Caenorhabditis elegans CELE_F53F4.11, Ribosomal L1 domain-containing protein [Q20720]

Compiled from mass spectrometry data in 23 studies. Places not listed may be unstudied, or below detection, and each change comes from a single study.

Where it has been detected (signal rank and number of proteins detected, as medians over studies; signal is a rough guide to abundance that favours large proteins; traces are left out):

gonad: #270 of 2500 (1 study)
whole animal: #670 of 5000 (3 studies, 530 to 880)
whole body: #890 of 5100 (5 studies, 760 to 1800)
young adult: #980 of 5200 (2 studies, 490 to 1500)
intestine: #670 of 2100 (1 study)
larva: #860 of 3300 (1 study)
adult worm: #790 of 2100 (1 study)
whole organism: #1100 of 4100 (6 studies, 520 to 1700)
L4 larva: #940 of 1700 (1 study)

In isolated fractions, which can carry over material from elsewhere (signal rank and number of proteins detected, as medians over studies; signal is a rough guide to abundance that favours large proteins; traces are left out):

whole animal, polysomes: #470 of 2900 (1 study)
whole animal, insoluble fraction: #750 of 3900 (1 study)

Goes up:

added Hsp16.2 vs no added chaperone [insoluble fraction of lysate from non-synchronized hsp-17 deletion Caenorhabditis elegans heated at 37 °C]: 4.5× (n=4)
added Sip1 vs no added chaperone [insoluble fraction of lysate from non-synchronized hsp-17 deletion Caenorhabditis elegans heated at 37 °C]: 1.6× (n=4)
ncl-1 RNAi vs control RNAi at adult day 6 [whole adult Caenorhabditis elegans worms fed E. coli HT115]: 2.1× (n=5)
ncl-1 RNAi vs control RNAi at adult day 12 [whole adult Caenorhabditis elegans worms fed E. coli HT115]: 2.9× (n=5)

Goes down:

adult day 10 vs adult day 1 [single whole adult Caenorhabditis elegans worms]: 1.8× (n=10)
adult day 5 vs adult day 1 [single whole adult Caenorhabditis elegans worms]: 2.6× (n=11)
UV-B (60 mJ/cm2, 6 h) vs mock treatment [whole L1 larvae of Caenorhabditis elegans (wild type N2)]: 1.7× (n=5)
added Hsp17 vs no added chaperone [soluble fraction of lysate from non-synchronized hsp-17 deletion Caenorhabditis elegans heated at 37 °C]: 2.8× (n=4)
daf-2(e1370) vs wild type, both at day 15 of adulthood [whole adult C. elegans worms]: 2.4× (n=4)
tif-1A RNAi vs control RNAi at adult day 12 [whole adult Caenorhabditis elegans worms fed E. coli HT115]: 2.3× (n=5)
adult day 12 vs adult day 2, both control RNAi [whole adult Caenorhabditis elegans worms fed E. coli HT115]: 4× (n=5)
200 µg/mL silica nanoparticles vs water mock control [whole 4-day-old adult Caenorhabditis elegans EG1285 unc-47p::GFP GABAergic reporter worms]: 1.6× (n=6)

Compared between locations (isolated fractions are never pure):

gonad vs intestine, single-worm tissue [Caenorhabditis elegans]: 2.4× higher (n=6)
gonad vs intestine, tissue pooled from five worms [Caenorhabditis elegans]: 1.6× higher (n=4)
gonad vs intestine [Caenorhabditis elegans]: 7× higher (n=3)